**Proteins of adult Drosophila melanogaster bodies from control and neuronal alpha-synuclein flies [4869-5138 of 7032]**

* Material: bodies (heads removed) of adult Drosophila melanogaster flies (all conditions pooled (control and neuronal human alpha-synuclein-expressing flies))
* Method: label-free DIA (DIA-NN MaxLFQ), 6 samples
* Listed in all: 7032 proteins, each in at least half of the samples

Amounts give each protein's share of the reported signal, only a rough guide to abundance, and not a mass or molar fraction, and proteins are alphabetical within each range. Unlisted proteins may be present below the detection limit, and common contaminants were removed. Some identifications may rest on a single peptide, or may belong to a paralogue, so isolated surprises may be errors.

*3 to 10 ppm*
{"Gene name": "150482_at", "Protein name": "GH05104p"}
{"Gene name": "AAN09619", "Protein name": "Uncharacterized protein, isoform D"}
{"Gene name": "Ac76E", "Protein name": "Adenylate cyclase type 2"}
{"Gene name": "Ada", "Protein name": "Adenosine deaminase-like protein"}
{"Gene name": "Adgf-E", "Protein name": "Adenosine deaminase"}
{"Gene name": "Aladin", "Protein name": "Aladin"}
{"Gene name": "Alg14", "Protein name": "ALG14, UDP-N-acetylglucosaminyltransferase subunit"}
{"Gene name": "amon", "Protein name": "Neuroendocrine convertase 2"}
{"Gene name": "anchor", "Protein name": "Anchor, isoform B"}
{"Gene name": "anon-WO0118547.713", "Protein name": "IP09210p"}
{"Gene name": "anon-WO0140519.63", "Protein name": "RH58587p"}
{"Gene name": "anon-WO0140519.68", "Protein name": "GH26094p"}
{"Gene name": "Art3", "Protein name": "Arginine methyltransferase 3, isoform A"}
{"Gene name": "Art8", "Protein name": "Arginine methyltransferase 8"}
{"Gene name": "Asap", "Protein name": "ArfGAP with SH3 domain, ANK repeat and PH domain-containing protein"}
{"Gene name": "ash2", "Protein name": "Set1/Ash2 histone methyltransferase complex subunit ASH2"}
{"Gene name": "Atg4a", "Protein name": "Cysteine protease"}
{"Gene name": "AttC", "Protein name": "Attacin-C"}
{"Gene name": "Bap60", "Protein name": "Brahma-associated protein of 60 kDa"}
{"Gene name": "BcDNA:GH27361", "Protein name": "Uncharacterized protein, isoform B"}
{"Gene name": "BcDNA:RH70154", "Protein name": "FI09204p"}
{"Gene name": "BCL7-like", "Protein name": "BCL7-like"}
{"Gene name": "BEAF-32", "Protein name": "Boundary element associated factor"}
{"Gene name": "betaNACtes4", "Protein name": "Transcription factor BTF3"}
{"Gene name": "betaTub65B", "Protein name": "beta-Tubulin at 65B"}
{"Gene name": "BG:DS02252.1", "Protein name": "AT09889p"}
{"Gene name": "BG:DS03023.2", "Protein name": "Sugar phosphate phosphatase"}
{"Gene name": "blot", "Protein name": "Bloated tubules, isoform B"}
{"Gene name": "boly", "Protein name": "Borrelly"}
{"Gene name": "botv", "Protein name": "Exostosin-3"}
{"Gene name": "Bug22", "Protein name": "Cilia- and flagella-associated protein 20"}
{"Gene name": "car", "Protein name": "Vacuolar protein sorting-associated protein 33A"}
{"Gene name": "cbc", "Protein name": "Protein CLP1 homolog"}
{"Gene name": "Ccp84Ad", "Protein name": "Ccp84Ad"}
{"Gene name": "Cdc5", "Protein name": "Cell division cycle 5, isoform A"}
{"Gene name": "Cdc73L", "Protein name": "FI06213p"}
{"Gene name": "cDIP", "Protein name": "Common Dpr-interacting protein"}
{"Gene name": "CG10214", "Protein name": "Probable oligoribonuclease"}
{"Gene name": "CG12096", "Protein name": "26S proteasome non-ATPase regulatory subunit 5"}
{"Gene name": "CG12822-PA", "Protein name": "Uncharacterized protein, isoform A"}
{"Gene name": "CG13498", "Protein name": "Uncharacterized protein, isoform G"}
{"Gene name": "CG13504", "Protein name": "Cuticle protein 16.5-like"}
{"Gene name": "CG14308", "Protein name": "Uncharacterized protein, isoform D"}
{"Gene name": "CG1542", "Protein name": "Probable rRNA-processing protein EBP2 homolog"}
{"Gene name": "CG17486", "Protein name": "Asparagine synthetase domain-containing protein CG17486"}
{"Gene name": "CG18479", "Protein name": "protein-tyrosine-phosphatase"}
{"Gene name": "CG2280", "Protein name": "Uncharacterized protein"}
{"Gene name": "CG31957", "Protein name": "Probable RNA-binding protein EIF1AD"}
{"Gene name": "CG32281", "Protein name": "tRNA (guanine(37)-N(1))-methyltransferase"}
{"Gene name": "CG32669", "Protein name": "Putative sodium-dependent multivitamin transporter"}
{"Gene name": "CG32953", "Protein name": "MICOS complex subunit MIC13"}
{"Gene name": "CG34242-RA", "Protein name": "IP16893p"}
{"Gene name": "CG3558", "Protein name": "FHIP family protein CG3558"}
{"Gene name": "CG5981", "Protein name": "ZZ-type domain-containing protein"}
{"Gene name": "CG6550", "Protein name": "Threonylcarbamoyladenosine tRNA methylthiotransferase"}
{"Gene name": "CG8005", "Protein name": "Probable deoxyhypusine synthase"}
{"Gene name": "CG8414", "Protein name": "Polynucleotide 5'-hydroxyl-kinase NOL9"}
{"Gene name": "CG9776", "Protein name": "Zinc finger matrin-type protein CG9776"}
{"Gene name": "CG9803", "Protein name": "Uncharacterized protein, isoform B"}
{"Gene name": "CheA7a", "Protein name": "Chemosensory protein A 7a"}
{"Gene name": "chp", "Protein name": "Chaoptin"}
{"Gene name": "Cht11", "Protein name": "Chitinase 11"}
{"Gene name": "ClC-a", "Protein name": "Chloride channel protein 2"}
{"Gene name": "Cln7", "Protein name": "Cln7, isoform A"}
{"Gene name": "Cog8", "Protein name": "Conserved oligomeric Golgi complex subunit 8"}
{"Gene name": "Cox17", "Protein name": "Cytochrome c oxidase copper chaperone"}
{"Gene name": "crhbp", "Protein name": "IP18706p"}
{"Gene name": "csw", "Protein name": "Tyrosine-protein phosphatase corkscrew"}
{"Gene name": "CT15357", "Protein name": "RE54577p"}
{"Gene name": "CT21241", "Protein name": "FI21454p1"}
{"Gene name": "CycY", "Protein name": "Cyclin Y, isoform A"}
{"Gene name": "Cyp28c1", "Protein name": "Probable cytochrome P450 28c1"}
{"Gene name": "Cyp318a1", "Protein name": "Probable cytochrome P450 318a1"}
{"Gene name": "Cyp4d1", "Protein name": "Cytochrome P450 4d1"}
{"Gene name": "DCTN6-p27", "Protein name": "Dynactin subunit 6"}
{"Gene name": "Dic61B", "Protein name": "Dynein intermediate chain at 61B, isoform A"}
{"Gene name": "DIGF-1", "Protein name": "Uncharacterized protein, isoform A"}
{"Gene name": "DIP2", "Protein name": "Disco-interacting protein 2"}
{"Gene name": "Dmel\\CG10383", "Protein name": "LD21810p"}
{"Gene name": "Dmel\\CG10463", "Protein name": "tRNA-dihydrouridine(47) synthase"}
{"Gene name": "Dmel\\CG10660", "Protein name": "RE46702p"}
{"Gene name": "Dmel\\CG11162", "Protein name": "Fatty acid hydroxylase domain-containing protein"}
{"Gene name": "Dmel\\CG12945", "Protein name": "FI11941p"}
{"Gene name": "Dmel\\CG1317", "Protein name": "RING-type E3 ubiquitin transferase"}
{"Gene name": "Dmel\\CG13605", "Protein name": "LP20373p"}
{"Gene name": "Dmel\\CG13928", "Protein name": "GH11843p"}
{"Gene name": "Dmel\\CG14183", "Protein name": "GH08353p"}
{"Gene name": "Dmel\\CG14480", "Protein name": "AT07420p"}
{"Gene name": "Dmel\\CG14591", "Protein name": "RH09039p"}
{"Gene name": "Dmel\\CG14650", "Protein name": "LD26442p"}
{"Gene name": "Dmel\\CG14689", "Protein name": "AT01605p"}
{"Gene name": "Dmel\\CG14712", "Protein name": "LD43047p"}
{"Gene name": "Dmel\\CG14752", "Protein name": "MIP13653p"}
{"Gene name": "Dmel\\CG14966", "Protein name": "RE68649p"}
{"Gene name": "Dmel\\CG15034", "Protein name": "MIP13858p"}
{"Gene name": "Dmel\\CG15111", "Protein name": "2-arachidonoylglycerol hydrolase ABHD12"}
{"Gene name": "Dmel\\CG15429", "Protein name": "Cytochrome b5 domain-containing protein 1"}
{"Gene name": "Dmel\\CG15498", "Protein name": "AT03531p"}
{"Gene name": "Dmel\\CG15543", "Protein name": "Uncharacterized protein, isoform A"}
{"Gene name": "Dmel\\CG1622", "Protein name": "Pre-mRNA-splicing factor 38"}
{"Gene name": "Dmel\\CG1638", "Protein name": "HotDog ACOT-type domain-containing protein"}
{"Gene name": "Dmel\\CG16713", "Protein name": "RH15675p"}
{"Gene name": "Dmel\\CG16717", "Protein name": "Metallophos domain-containing protein"}
{"Gene name": "Dmel\\CG16824", "Protein name": "Coiled-coil domain-containing protein 72 homolog"}
{"Gene name": "Dmel\\CG17005", "Protein name": "AT13609p"}
{"Gene name": "Dmel\\CG17739", "Protein name": "F-spondin"}
{"Gene name": "Dmel\\CG17999", "Protein name": "GH16244p"}
{"Gene name": "Dmel\\CG18542", "Protein name": "LD18367p"}
{"Gene name": "Dmel\\CG18808", "Protein name": "Uncharacterized protein"}
{"Gene name": "Dmel\\CG1951", "Protein name": "LD39455p"}
{"Gene name": "Dmel\\CG2121", "Protein name": "Uncharacterized protein, isoform B"}
{"Gene name": "Dmel\\CG31473", "Protein name": "Pyridoxal 5'-phosphate synthase"}
{"Gene name": "Dmel\\CG32023", "Protein name": "GEO10720p1"}
{"Gene name": "Dmel\\CG3308", "Protein name": "Deoxyribonuclease TATDN1"}
{"Gene name": "Dmel\\CG33120", "Protein name": "GH11223p"}
{"Gene name": "Dmel\\CG34115", "Protein name": "GEO11031p1"}
{"Gene name": "Dmel\\CG3704", "Protein name": "GPN-loop GTPase"}
{"Gene name": "Dmel\\CG3847", "Protein name": "LD24968p"}
{"Gene name": "Dmel\\CG3942", "Protein name": "FI16509p1"}
{"Gene name": "Dmel\\CG42326", "Protein name": "Uncharacterized protein, isoform E"}
{"Gene name": "Dmel\\CG4270", "Protein name": "AT04879p"}
{"Gene name": "Dmel\\CG42816", "Protein name": "ABC transporter domain-containing protein"}
{"Gene name": "Dmel\\CG4374", "Protein name": "Uncharacterized protein, isoform B"}
{"Gene name": "Dmel\\CG45546", "Protein name": "TIL domain-containing protein"}
{"Gene name": "Dmel\\CG4942", "Protein name": "LD38503p"}
{"Gene name": "Dmel\\CG5613", "Protein name": "Mannosyl-glycoprotein endo-beta-N-acetylglucosaminidase"}
{"Gene name": "Dmel\\CG5762", "Protein name": "GH07296p"}
{"Gene name": "Dmel\\CG5776", "Protein name": "LD25466p"}
{"Gene name": "Dmel\\CG5938", "Protein name": "Uncharacterized protein, isoform A"}
{"Gene name": "Dmel\\CG6012", "Protein name": "MIP25013p"}
{"Gene name": "Dmel\\CG6036", "Protein name": "CG6036 protein"}
{"Gene name": "Dmel\\CG7133", "Protein name": "DnaJ homolog subfamily B member 9"}
{"Gene name": "Dmel\\CG8539", "Protein name": "FI17864p1"}
{"Gene name": "Dmel\\CG9452", "Protein name": "IP12781p"}
{"Gene name": "Dmel\\CG9536", "Protein name": "LD47671p"}
{"Gene name": "Dmel\\CG9702", "Protein name": "Uncharacterized protein, isoform A"}
{"Gene name": "Dmel\\CG9717", "Protein name": "RE02508p"}
{"Gene name": "DmRH27", "Protein name": "RNA helicase"}
{"Gene name": "dSpb1", "Protein name": "Putative rRNA methyltransferase"}
{"Gene name": "ebi", "Protein name": "F-box-like/WD repeat-containing protein ebi"}
{"Gene name": "ecd", "Protein name": "Protein ecdysoneless"}
{"Gene name": "EG:63B12.11", "Protein name": "GEO02601p1"}
{"Gene name": "Elovl7", "Protein name": "Very long chain fatty acid elongase 7"}
{"Gene name": "Ent1", "Protein name": "Equilibrative nucleoside transporter 1, isoform A"}
{"Gene name": "epsilonTry", "Protein name": "Trypsin epsilon"}
{"Gene name": "exd", "Protein name": "Homeobox protein extradenticle"}
{"Gene name": "fdl", "Protein name": "Probable beta-hexosaminidase fdl"}
{"Gene name": "Gld2", "Protein name": "Poly(A) RNA polymerase gld-2 homolog A"}
{"Gene name": "GluClalpha", "Protein name": "Glutamate-gated chloride channel"}
{"Gene name": "Gmap", "Protein name": "Golgi microtubule-associated protein, isoform D"}
{"Gene name": "Gns", "Protein name": "SD21168p"}
{"Gene name": "HDAC4", "Protein name": "Histone deacetylase"}
{"Gene name": "Helz", "Protein name": "Helicase with zinc finger, isoform B"}
{"Gene name": "HP1c", "Protein name": "Heterochromatin protein 1c"}
{"Gene name": "Idua", "Protein name": "Alpha-L-iduronidase"}
{"Gene name": "IntS3", "Protein name": "Integrator complex subunit 3"}
{"Gene name": "Kcmf1", "Protein name": "E3 ubiquitin-protein ligase Kcmf1"}
{"Gene name": "KCNQ", "Protein name": "KCNQ potassium channel, isoform F"}
{"Gene name": "kek5", "Protein name": "Kekkon 5, isoform A"}
{"Gene name": "Klp31E", "Protein name": "Kinesin-like protein at 31E, isoform A"}
{"Gene name": "Ku80", "Protein name": "ATP-dependent DNA helicase II subunit 2"}
{"Gene name": "l(1)G0004", "Protein name": "RNA-binding protein pno1"}
{"Gene name": "l(2)05287", "Protein name": "FI12406p"}
{"Gene name": "l(2)09851", "Protein name": "Lethal (2) 09851, isoform A"}
{"Gene name": "l(2)k01209", "Protein name": "Uridine kinase"}
{"Gene name": "lambdaTry", "Protein name": "LambdaTry"}
{"Gene name": "lectin-37Db", "Protein name": "C-type lectin 37Db"}
{"Gene name": "LRP1", "Protein name": "LDL receptor protein 1, isoform F"}
{"Gene name": "Lst8", "Protein name": "Protein LST8 homolog"}
{"Gene name": "MAN1", "Protein name": "Inner nuclear membrane protein Man1"}
{"Gene name": "mat", "Protein name": "Uncharacterized protein"}
{"Gene name": "mbc", "Protein name": "Myoblast city, isoform B"}
{"Gene name": "MICAL-like", "Protein name": "LD45758p"}
{"Gene name": "mldr", "Protein name": "Mitochondrial ribonuclease P catalytic subunit"}
{"Gene name": "mnd", "Protein name": "LD25378p"}
{"Gene name": "mRNA-cap", "Protein name": "mRNA-capping enzyme"}
{"Gene name": "mRpL41", "Protein name": "Large ribosomal subunit protein mL41"}
{"Gene name": "mRpL48", "Protein name": "Mitochondrial ribosomal protein L48, isoform A"}
{"Gene name": "mRpL52", "Protein name": "Large ribosomal subunit protein mL52"}
{"Gene name": "mRpS18C", "Protein name": "GEO10172p1"}
{"Gene name": "ms(3)76Cc", "Protein name": "Male sterile (3) 76Cc"}
{"Gene name": "mthl3", "Protein name": "Probable G-protein coupled receptor Mth-like 3"}
{"Gene name": "Mtk", "Protein name": "Metchnikowin"}
{"Gene name": "Myd88", "Protein name": "LD20892p"}
{"Gene name": "Nca", "Protein name": "Neurocalcin homolog"}
{"Gene name": "Ndc1", "Protein name": "Nucleoporin Ndc1"}
{"Gene name": "Nelf-A", "Protein name": "Negative elongation factor A"}
{"Gene name": "NEST:bs23f04", "Protein name": "Uncharacterized protein, isoform B"}
{"Gene name": "NEST:bs26d12", "Protein name": "GEO10306p1"}
{"Gene name": "NEST:bs27e02", "Protein name": "Uncharacterized protein, isoform A"}
{"Gene name": "NEST:bs35c08", "Protein name": "AT02387p"}
{"Gene name": "NfI", "Protein name": "Nuclear factor I, isoform B"}
{"Gene name": "nonC", "Protein name": "Serine/threonine-protein kinase Smg1"}
{"Gene name": "Nup153", "Protein name": "Nuclear pore complex protein Nup153"}
{"Gene name": "Nup58", "Protein name": "Nuclear pore complex protein Nup58"}
{"Gene name": "obst-E", "Protein name": "Protein obstructor-E"}
{"Gene name": "or", "Protein name": "Adaptor protein complex AP-3 small chain sigma3"}
{"Gene name": "oys", "Protein name": "Lysophospholipid acyltransferase 6"}
{"Gene name": "PAN3", "Protein name": "PAN2-PAN3 deadenylation complex subunit PAN3"}
{"Gene name": "Papst2", "Protein name": "Adenosine 3'-phospho 5'-phosphosulfate transporter 2"}
{"Gene name": "pcm", "Protein name": "5'-3' exoribonuclease 1"}
{"Gene name": "PDCD-5", "Protein name": "GEO07442p1"}
{"Gene name": "Pex12", "Protein name": "Peroxisome assembly protein 12"}
{"Gene name": "Pex19", "Protein name": "Peroxin-19"}
{"Gene name": "PGAP5", "Protein name": "Metallophosphoesterase 1 homolog"}
{"Gene name": "PGRP-SA", "Protein name": "Peptidoglycan-recognition protein SA"}
{"Gene name": "PheRS-m", "Protein name": "Probable phenylalanine--tRNA ligase, mitochondrial"}
{"Gene name": "Pkg21D", "Protein name": "cGMP-dependent protein kinase, isozyme 1"}
{"Gene name": "Pp4-19C", "Protein name": "Serine/threonine-protein phosphatase 4 catalytic subunit"}
{"Gene name": "PPP4R2r", "Protein name": "Serine/threonine-protein phosphatase 4 regulatory subunit 2"}
{"Gene name": "Prosbeta5R1", "Protein name": "Proteasome subunit beta"}
{"Gene name": "PUT2", "Protein name": "GH20963p"}
{"Gene name": "qkr54B", "Protein name": "Quaking related 54B, isoform E"}
{"Gene name": "R5_2R:11947059..11948303", "Protein name": "LD33689p"}
{"Gene name": "RAF2", "Protein name": "LD37257p"}
{"Gene name": "Ranbp21", "Protein name": "LD26789p"}
{"Gene name": "Rbm13", "Protein name": "Protein MAK16 homolog"}
{"Gene name": "Rcd-1", "Protein name": "CCR4-NOT transcription complex subunit 9"}
{"Gene name": "red", "Protein name": "LD22649p"}
{"Gene name": "Rgk3", "Protein name": "Rad, Gem/Kir family member 3, isoform E"}
{"Gene name": "RhoGAPp190", "Protein name": "Rho GTPase-activating protein 190"}
{"Gene name": "ric8a", "Protein name": "Chaperone Ric-8"}
{"Gene name": "RpL7-like", "Protein name": "IP16805p"}
{"Gene name": "RpS10a", "Protein name": "Small ribosomal subunit protein eS10A"}
{"Gene name": "Rrp1", "Protein name": "Recombination repair protein 1"}
{"Gene name": "Sdc", "Protein name": "Syndecan"}
{"Gene name": "Sec10", "Protein name": "Exocyst complex component 5"}
{"Gene name": "Seipin", "Protein name": "Seipin"}
{"Gene name": "Setd3", "Protein name": "Actin-histidine N-methyltransferase"}
{"Gene name": "Sgsh", "Protein name": "N-sulfoglucosamine sulfohydrolase"}
{"Gene name": "Sh", "Protein name": "Potassium voltage-gated channel protein Shaker"}
{"Gene name": "sloth1", "Protein name": "Ubiquinol-cytochrome c reductase complex assembly factor 5"}
{"Gene name": "SMC3", "Protein name": "Structural maintenance of chromosomes protein"}
{"Gene name": "Snmp2", "Protein name": "Sensory neuron membrane protein 2"}
{"Gene name": "spg", "Protein name": "Sponge, isoform E"}
{"Gene name": "Spt6", "Protein name": "Transcription elongation factor SPT6"}
{"Gene name": "Srpk79D", "Protein name": "Serine-arginine protein kinase at 79D, isoform K"}
{"Gene name": "ssx", "Protein name": "EG:132E8.1 protein"}
{"Gene name": "St1", "Protein name": "GH11818p"}
{"Gene name": "stai", "Protein name": "Stathmin, isoform D"}
{"Gene name": "tamo", "Protein name": "Protein tamozhennic"}
{"Gene name": "tex", "Protein name": "FI07663p"}
{"Gene name": "TfIIEalpha", "Protein name": "Transcription initiation factor IIE subunit alpha"}
{"Gene name": "thoc5", "Protein name": "THO complex subunit 5"}
{"Gene name": "thoc6", "Protein name": "THO complex subunit 6"}
{"Gene name": "Tmem43", "Protein name": "Transmembrane protein 43 homolog"}
{"Gene name": "Tmf", "Protein name": "FI19713p1"}
{"Gene name": "TotX", "Protein name": "Protein Turandot X"}
{"Gene name": "Trl", "Protein name": "Transcription activator GAGA"}
{"Gene name": "Tsc1", "Protein name": "LD23779p"}
{"Gene name": "U3-55K", "Protein name": "LD17611p"}
{"Gene name": "Ubc2", "Protein name": "Ubiquitin-conjugating enzyme E2-24 kDa"}
{"Gene name": "Ufc1", "Protein name": "Ubiquitin-fold modifier-conjugating enzyme 1"}
{"Gene name": "Ulp1", "Protein name": "GH15225p"}
{"Gene name": "Upf3", "Protein name": "FI21285p1"}
{"Gene name": "Usp12-46", "Protein name": "Ubiquitin carboxyl-terminal hydrolase 12/46 homolog"}
{"Gene name": "Usp39", "Protein name": "Ubiquitin carboxyl-terminal hydrolase 39"}
{"Gene name": "Vago", "Protein name": "Protein Vago"}
{"Gene name": "vas", "Protein name": "ATP-dependent RNA helicase vasa"}
{"Gene name": "verm", "Protein name": "Vermiform, isoform I"}
{"Gene name": "Vps51", "Protein name": "Vacuolar protein sorting-associated protein 51 homolog"}
{"Gene name": "Vrp1", "Protein name": "Verprolin 1, isoform G"}
{"Gene name": "vrs", "Protein name": "GH03227p"}
{"Gene name": "w-cup", "Protein name": "World cup, isoform A"}
{"Gene name": "wb", "Protein name": "Wing blister, isoform B"}
{"Gene name": "Wdr82", "Protein name": "WD repeat-containing protein 82"}
{"Gene name": "WDY", "Protein name": "WD repeat-containing protein on Y chromosome"}
{"Gene name": "wls", "Protein name": "Protein wntless"}
{"Gene name": "Zdhhc8", "Protein name": "Zinc finger DHHC-type containing 8, isoform E"}
{"Gene name": "Zw10", "Protein name": "Centromere/kinetochore protein zw10"}